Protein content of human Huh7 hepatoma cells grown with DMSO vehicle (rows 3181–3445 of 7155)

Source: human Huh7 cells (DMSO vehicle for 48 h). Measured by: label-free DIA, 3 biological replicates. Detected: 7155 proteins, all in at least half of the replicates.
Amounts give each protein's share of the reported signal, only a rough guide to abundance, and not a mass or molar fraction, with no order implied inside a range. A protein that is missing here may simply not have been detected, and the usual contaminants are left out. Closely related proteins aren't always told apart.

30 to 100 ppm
ABCC1 (Multidrug resistance-associated protein 1) [P33527]; ABCF3 (ATP-binding cassette sub-family F member 3) [Q9NUQ8]; ABI1 (Abl interactor 1) [Q8IZP0]; ACP6 (Lysophosphatidic acid phosphatase type 6) [Q9NPH0]; ADD1 (Alpha-adducin) [P35611]; ADD3 (Gamma-adducin) [Q9UEY8]; AIF1L (Allograft inflammatory factor 1-like) [Q9BQI0]; AKT1S1 (Proline-rich AKT1 substrate 1) [Q96B36]; ANLN (Anillin) [Q9NQW6]; ANO6 (Anoctamin-6) [Q4KMQ2]; ARK2N (Protein ARK2N) [Q96B23]; ARL6IP1 (ADP-ribosylation factor-like protein 6-interacting protein 1) [Q15041]; ARMCX3 (Armadillo repeat-containing X-linked protein 3) [Q9UH62].
ARPIN (Arpin) [Q7Z6K5]; ASB1 (Ankyrin repeat and SOCS box protein 1) [Q9Y576]; ATG5 (Autophagy protein 5) [Q9H1Y0]; ATG9A (Autophagy-related protein 9A) [Q7Z3C6]; ATP11A (Phospholipid-transporting ATPase IH) [P98196]; ATP13A1 (Endoplasmic reticulum transmembrane helix translocase) [Q9HD20]; ATP1A3 (Sodium/potassium-transporting ATPase subunit alpha-3) [P13637]; ATP2C1 (Calcium-transporting ATPase type 2C member 1) [P98194]; ATP6AP1 (V-type proton ATPase subunit S1) [Q15904]; ATP6V0A1 (V-type proton ATPase 116 kDa subunit a 1) [Q93050]; ATPAF1 (ATP synthase mitochondrial F1 complex assembly factor 1) [Q5TC12]; BBX (HMG box transcription factor BBX) [Q8WY36]; BDH1 (D-beta-hydroxybutyrate dehydrogenase, mitochondrial) [Q02338].
BTAF1 (TATA-binding protein-associated factor 172) [O14981]; CACNA1A (Voltage-dependent P/Q-type calcium channel subunit alpha-1A) [O00555]; CASK (Peripheral plasma membrane protein CASK) [O14936]; CASKIN2 (Caskin-2) [Q8WXE0]; CD63 (CD63 antigen) [P08962]; CDC23 (Cell division cycle protein 23 homolog) [Q9UJX2]; CDC26 (Anaphase-promoting complex subunit CDC26) [Q8NHZ8]; CDC34 (Ubiquitin-conjugating enzyme E2 R1) [P49427]; CDC42EP4 (Cdc42 effector protein 4) [Q9H3Q1]; CDIPT (CDP-diacylglycerol--inositol 3-phosphatidyltransferase) [O14735]; CENPC (Centromere protein C) [Q03188]; CEP170 (Centrosomal protein of 170 kDa) [Q5SW79]; CGN (Cingulin) [Q9P2M7].
CHD1L (Chromodomain-helicase-DNA-binding protein 1-like) [Q86WJ1]; CHUK (Inhibitor of nuclear factor kappa-B kinase subunit alpha) [O15111]; CLIP2 (CAP-Gly domain-containing linker protein 2) [Q9UDT6]; CLU (Clusterin) [P10909]; CMTM6 (CKLF-like MARVEL transmembrane domain-containing protein 6) [Q9NX76]; COPG2 (Coatomer subunit gamma-2) [Q9UBF2]; CPNE8 (Copine-8) [Q86YQ8]; CPS1 (Carbamoyl-phosphate synthase [ammonia], mitochondrial) [P31327]; CSPG4 (Chondroitin sulfate proteoglycan 4) [Q6UVK1]; CUL5 (Cullin-5) [Q93034]; DBT (Lipoamide acyltransferase component of branched-chain alpha-keto acid dehydrogenase complex, mitochondrial) [P11182]; DDX10 (Probable ATP-dependent RNA helicase DDX10) [Q13206]; DDX56 (Probable ATP-dependent RNA helicase DDX56) [Q9NY93].
DGLUCY (D-glutamate cyclase, mitochondrial) [Q7Z3D6]; DHX33 (ATP-dependent RNA helicase DHX33) [Q9H6R0]; DIS3L2 (DIS3-like exonuclease 2) [Q8IYB7]; DNAH17 (Dynein axonemal heavy chain 17) [Q9UFH2]; DNAJC11 (DnaJ homolog subfamily C member 11) [Q9NVH1]; DNASE2 (Deoxyribonuclease-2-alpha) [O00115]; DPCD (Protein DPCD) [Q9BVM2]; DPP9 (Dipeptidyl peptidase 9) [Q86TI2]; DSCC1 (Sister chromatid cohesion protein DCC1) [Q9BVC3]; DST (Dystonin) [Q03001]; DUS3L (tRNA-dihydrouridine(47) synthase [NAD(P)(+)]-like) [Q96G46]; DVL2 (Segment polarity protein dishevelled homolog DVL-2) [O14641]; EAPP (E2F-associated phosphoprotein) [Q56P03].
EDRF1 (Erythroid differentiation-related factor 1) [Q3B7T1]; EGFL7 (Epidermal growth factor-like protein 7) [Q9UHF1]; EHBP1L1 (EH domain-binding protein 1-like protein 1) [Q8N3D4]; ELMOD2 (ELMO domain-containing protein 2) [Q8IZ81]; ENDOG (Endonuclease G, mitochondrial) [Q14249]; EPB41L1 (Band 4.1-like protein 1) [Q9H4G0]; ERBIN (Erbin) [Q96RT1]; ERGIC3 (Endoplasmic reticulum-Golgi intermediate compartment protein 3) [Q9Y282]; ERI3 (ERI1 exoribonuclease 3) [O43414]; ETFDH (Electron transfer flavoprotein-ubiquinone oxidoreductase, mitochondrial) [Q16134]; EVPL (Envoplakin) [Q92817]; EXOC4 (Exocyst complex component 4) [Q96A65]; EXOSC6 (Exosome complex component MTR3) [Q5RKV6].
FAM114A2 (Protein FAM114A2) [Q9NRY5]; FAM184B (Protein FAM184B) [Q9ULE4]; FANCD2 (Fanconi anemia group D2 protein) [Q9BXW9]; FASTKD1 (FAST kinase domain-containing protein 1, mitochondrial) [Q53R41]; FERMT2 (Fermitin family homolog 2) [Q96AC1]; FHIP2A (FHF complex subunit HOOK interacting protein 2A) [Q5W0V3]; FRG1 (Protein FRG1) [Q14331]; FXN (Frataxin, mitochondrial) [Q16595]; GALNT1 (Polypeptide N-acetylgalactosaminyltransferase 1) [Q10472]; GALNT2 (Polypeptide N-acetylgalactosaminyltransferase 2) [Q10471]; GGA1 (ADP-ribosylation factor-binding protein GGA1) [Q9UJY5]; GINS2 (DNA replication complex GINS protein PSF2) [Q9Y248]; GIT1 (ARF GTPase-activating protein GIT1) [Q9Y2X7].
GIT2 (ARF GTPase-activating protein GIT2) [Q14161]; GNAQ (Guanine nucleotide-binding protein G(q) subunit alpha) [P50148]; GNE (Bifunctional UDP-N-acetylglucosamine 2-epimerase/N-acetylmannosamine kinase) [Q9Y223]; GOLGB1 (Golgin subfamily B member 1) [Q14789]; GPATCH4 (G patch domain-containing protein 4) [Q5T3I0]; GRB7 (Growth factor receptor-bound protein 7) [Q14451]; GSTT2 (Glutathione S-transferase theta-2) [P0CG29]; GTPBP10 (GTP-binding protein 10) [A4D1E9]; GYS1 (Glycogen [starch] synthase, muscle) [P13807]; HACD2 (Very-long-chain (3R)-3-hydroxyacyl-CoA dehydratase 2) [Q6Y1H2]; HIP1R (Huntingtin-interacting protein 1-related protein) [O75146]; HMBS (Porphobilinogen deaminase) [P08397]; HRG (Histidine-rich glycoprotein) [P04196].
HSPA12A (Heat shock 70 kDa protein 12A) [O43301]; HSPBP1 (Hsp70-binding protein 1) [Q9NZL4]; HSPG2 (Basement membrane-specific heparan sulfate proteoglycan core protein) [P98160]; IFT25 (Intraflagellar transport protein 25 homolog) [Q9Y547]; IGBP1 (Immunoglobulin-binding protein 1) [P78318]; IMPDH1 (Inosine-5'-monophosphate dehydrogenase 1) [P20839]; INTS8 (Integrator complex subunit 8) [Q75QN2]; IRF2BP1 (Interferon regulatory factor 2-binding protein 1) [Q8IU81]; JAGN1 (Protein jagunal homolog 1) [Q8N5M9]; KDM3A (Lysine-specific demethylase 3A) [Q9Y4C1]; KMT2A (Histone-lysine N-methyltransferase 2A) [Q03164]; KRI1 (Protein KRI1 homolog) [Q8N9T8]; LCLAT1 (Lysocardiolipin acyltransferase 1) [Q6UWP7].
LEMD2 (LEM domain-containing protein 2) [Q8NC56]; LLGL1 (Lethal(2) giant larvae protein homolog 1) [Q15334]; LMF2 (Lipase maturation factor 2) [Q9BU23]; LNPEP (Leucyl-cystinyl aminopeptidase) [Q9UIQ6]; MAFK (Transcription factor MafK) [O60675]; MAPK14 (Mitogen-activated protein kinase 14) [Q16539]; MAPK8 (Mitogen-activated protein kinase 8) [P45983]; MARK2 (Serine/threonine-protein kinase MARK2) [Q7KZI7]; MBD3 (Methyl-CpG-binding domain protein 3) [O95983]; MCRIP1 (Mapk-regulated corepressor-interacting protein 1) [C9JLW8]; MCU (Calcium uniporter protein, mitochondrial) [Q8NE86]; MED25 (Mediator of RNA polymerase II transcription subunit 25) [Q71SY5]; METTL3 (N(6)-adenosine-methyltransferase catalytic subunit METTL3) [Q86U44].
MFHAS1 (Malignant fibrous histiocytoma-amplified sequence 1) [Q9Y4C4]; MFN2 (Mitofusin-2) [O95140]; MGAT1 (Alpha-1,3-mannosyl-glycoprotein 2-beta-N-acetylglucosaminyltransferase) [P26572]; MID1 (E3 ubiquitin-protein ligase Midline-1) [O15344]; MIEF1 (Mitochondrial ribosome and complex I assembly factor AltMIEF1) [L0R8F8]; MPC2 (Mitochondrial pyruvate carrier 2) [O95563]; MPHOSPH6 (M-phase phosphoprotein 6) [Q99547]; MPZL1 (Myelin protein zero-like protein 1) [O95297]; MRPL48 (Large ribosomal subunit protein mL48) [Q96GC5]; MRPS17 (Small ribosomal subunit protein uS17m) [Q9Y2R5]; NBDY (Negative regulator of P-body association) [A0A0U1RRE5]; NCAPG (Condensin complex subunit 3) [Q9BPX3]; NECAP1 (Adaptin ear-binding coat-associated protein 1) [Q8NC96].
NEMF (Ribosome quality control complex subunit NEMF) [O60524]; NEU1 (Sialidase-1) [Q99519]; NF2 (Merlin) [P35240]; NFXL1 (NF-X1-type zinc finger protein NFXL1) [Q6ZNB6]; NLE1 (Notchless protein homolog 1) [Q9NVX2]; NMRAL1 (NmrA-like family domain-containing protein 1) [Q9HBL8]; NOA1 (Nitric oxide-associated protein 1) [Q8NC60]; NOL3 (Nucleolar protein 3) [O60936]; NOMO2 (BOS complex subunit NOMO2) [Q5JPE7]; NT5C3A (Cytosolic 5'-nucleotidase 3A) [Q9H0P0]; NUDT19 (Acyl-coenzyme A diphosphatase NUDT19) [A8MXV4]; OGFOD1 (Prolyl 3-hydroxylase OGFOD1) [Q8N543]; OTUD7B (OTU domain-containing protein 7B) [Q6GQQ9].
PACS1 (Phosphofurin acidic cluster sorting protein 1) [Q6VY07]; PARD3 (Partitioning defective 3 homolog) [Q8TEW0]; PBRM1 (Protein polybromo-1) [Q86U86]; PCID2 (PCI domain-containing protein 2) [Q5JVF3]; PCK2 (Phosphoenolpyruvate carboxykinase [GTP], mitochondrial) [Q16822]; PCYT2 (Ethanolamine-phosphate cytidylyltransferase) [Q99447]; PDCD2L (Programmed cell death protein 2-like) [Q9BRP1]; PDCD4 (Programmed cell death protein 4) [Q53EL6]; PDCL (Phosducin-like protein) [Q13371]; PDE6D (Retinal rod rhodopsin-sensitive cGMP 3',5'-cyclic phosphodiesterase subunit delta) [O43924]; PDRG1 (p53 and DNA damage-regulated protein 1) [Q9NUG6]; PDZD8 (PDZ domain-containing protein 8) [Q8NEN9]; PEA15 (Astrocytic phosphoprotein PEA-15) [Q15121].
PHAX (Phosphorylated adapter RNA export protein) [Q9H814]; PHLDA1 (Pleckstrin homology-like domain family A member 1) [Q8WV24]; PICALM (Phosphatidylinositol-binding clathrin assembly protein) [Q13492]; PIH1D1 (PIH1 domain-containing protein 1) [Q9NWS0]; PIKFYVE (1-phosphatidylinositol 3-phosphate 5-kinase) [Q9Y2I7]; PIP4K2A (Phosphatidylinositol 5-phosphate 4-kinase type-2 alpha) [P48426]; PITHD1 (PITH domain-containing protein 1) [Q9GZP4]; PNKP (Bifunctional polynucleotide phosphatase/kinase) [Q96T60]; POGLUT3 (Protein O-glucosyltransferase 3) [Q7Z4H8]; POLR1A (DNA-directed RNA polymerase I subunit RPA1) [O95602]; POLR1B (DNA-directed RNA polymerase I subunit RPA2) [Q9H9Y6]; POLR2G (DNA-directed RNA polymerase II subunit RPB7) [P62487]; POLR2J (DNA-directed RNA polymerase II subunit RPB11-a) [P52435].
POLR3G (DNA-directed RNA polymerase III subunit RPC7) [O15318]; POLRMT (DNA-directed RNA polymerase, mitochondrial) [O00411]; PPP2CB (Serine/threonine-protein phosphatase 2A catalytic subunit beta isoform) [P62714]; PPP4R2 (Serine/threonine-protein phosphatase 4 regulatory subunit 2) [Q9NY27]; PRDM10 (PR domain zinc finger protein 10) [Q9NQV6]; PRORP (Mitochondrial ribonuclease P catalytic subunit) [O15091]; PSME3IP1 (PSME3-interacting protein) [Q9GZU8]; PTPN2 (Tyrosine-protein phosphatase non-receptor type 2) [P17706]; PURB (Transcriptional regulator protein Pur-beta) [Q96QR8]; PXN (Paxillin) [P49023]; QTRT2 (Queuine tRNA-ribosyltransferase accessory subunit 2) [Q9H974]; RAB11FIP5 (Rab11 family-interacting protein 5) [Q9BXF6]; RAB4A (Ras-related protein Rab-4A) [P20338].
RBBP5 (Retinoblastoma-binding protein 5) [Q15291]; RBM19 (Probable RNA-binding protein 19) [Q9Y4C8]; RHOT2 (Mitochondrial Rho GTPase 2) [Q8IXI1]; RIC1 (Guanine nucleotide exchange factor subunit RIC1) [Q4ADV7]; RIF1 (Telomere-associated protein RIF1) [Q5UIP0]; RIPK1 (Receptor-interacting serine/threonine-protein kinase 1) [Q13546]; RMND5A (E3 ubiquitin-protein transferase RMND5A) [Q9H871]; RNF214 (RING finger protein 214) [Q8ND24]; RNGTT (mRNA-capping enzyme) [O60942]; RPP40 (Ribonuclease P protein subunit p40) [O75818]; RRAGA (Ras-related GTP-binding protein A) [Q7L523]; RRP7A (Ribosomal RNA-processing protein 7 homolog A) [Q9Y3A4]; SAP130 (Histone deacetylase complex subunit SAP130) [Q9H0E3].
SCAMP4 (Secretory carrier-associated membrane protein 4) [Q969E2]; SCO2 (Protein SCO2 homolog, mitochondrial) [O43819]; SDF2L1 (Stromal cell-derived factor 2-like protein 1) [Q9HCN8]; SEC24D (Protein transport protein Sec24D) [O94855]; SEH1L (Nucleoporin SEH1) [Q96EE3]; SELENON (Selenoprotein N) [Q9NZV5]; SH3GLB2 (Endophilin-B2) [Q9NR46]; SLAIN2 (SLAIN motif-containing protein 2) [Q9P270]; SLC27A2 (Long-chain fatty acid transport protein 2) [O14975]; SLC38A1 (Sodium-coupled neutral amino acid symporter 1) [Q9H2H9]; SLC38A10 (Solute carrier family 38 member 10) [Q9HBR0]; SLK (STE20-like serine/threonine-protein kinase) [Q9H2G2]; SMOX (Spermine oxidase) [Q9NWM0].
SMYD5 (Protein-lysine N-trimethyltransferase SMYD5) [Q6GMV2]; SNAP23 (Synaptosomal-associated protein 23) [O00161]; SNAPIN (SNARE-associated protein Snapin) [O95295]; SPATS2 (Spermatogenesis-associated serine-rich protein 2) [Q86XZ4]; SPTY2D1 (Protein SPT2 homolog) [Q68D10]; SREK1 (Splicing regulatory glutamine/lysine-rich protein 1) [Q8WXA9]; SRPK1 (SRSF protein kinase 1) [Q96SB4]; SRPK2 (SRSF protein kinase 2) [P78362]; STRN4 (Striatin-4) [Q9NRL3]; SYVN1 (E3 ubiquitin-protein ligase synoviolin) [Q86TM6]; TATDN1 (Deoxyribonuclease TATDN1) [Q6P1N9]; TIA1 (Cytotoxic granule associated RNA binding protein TIA1) [P31483]; TIMMDC1 (Complex I assembly factor TIMMDC1, mitochondrial) [Q9NPL8].
TJP3 (Tight junction protein ZO-3) [O95049]; TMEM164 (Transmembrane protein 164) [Q5U3C3]; TMEM201 (Transmembrane protein 201) [Q5SNT2]; TRIM26 (Tripartite motif-containing protein 26) [Q12899]; TRMT2A (tRNA (uracil-5-)-methyltransferase homolog A) [Q8IZ69]; TSEN34 (tRNA-splicing endonuclease subunit Sen34) [Q9BSV6]; TSEN54 (tRNA-splicing endonuclease subunit Sen54) [Q7Z6J9]; TTC4 (Tetratricopeptide repeat protein 4) [O95801]; UBE2B (Ubiquitin-conjugating enzyme E2 B) [P63146]; UBE4B (Ubiquitin conjugation factor E4 B) [O95155]; UEVLD (Ubiquitin-conjugating enzyme E2 variant 3) [Q8IX04]; UFC1 (Ubiquitin-fold modifier-conjugating enzyme 1) [Q9Y3C8]; UFSP2 (Ufm1-specific protease 2) [Q9NUQ7].
UPF2 (Regulator of nonsense transcripts 2) [Q9HAU5]; UQCC6 (Ubiquinol-cytochrome c reductase complex assembly factor 6) [Q69YU5]; USP8 (Ubiquitin carboxyl-terminal hydrolase 8) [P40818]; UVSSA (UV-stimulated scaffold protein A) [Q2YD98]; VAC14 (Protein VAC14 homolog) [Q08AM6]; VARS2 (Valine--tRNA ligase, mitochondrial) [Q5ST30]; VPS35L (VPS35 endosomal protein-sorting factor-like) [Q7Z3J2]; WASL (Actin nucleation-promoting factor WASL) [O00401]; WIPF2 (WAS/WASL-interacting protein family member 2) [Q8TF74]; WTAP (Pre-mRNA-splicing regulator WTAP) [Q15007]; YY2 (Transcription factor YY2) [O15391]; ZDHHC13 (Palmitoyltransferase ZDHHC13) [Q8IUH4]; ZFPL1 (Zinc finger protein-like 1) [O95159].
ZMYM3 (Zinc finger MYM-type protein 3) [Q14202]; ZMYM4 (Zinc finger MYM-type protein 4) [Q5VZL5]; ZNF326 (DBIRD complex subunit ZNF326) [Q5BKZ1]; ZNF512 (Zinc finger protein 512) [Q96ME7]; ZNG1A (Zinc-regulated GTPase metalloprotein activator 1A) [Q9BRT8].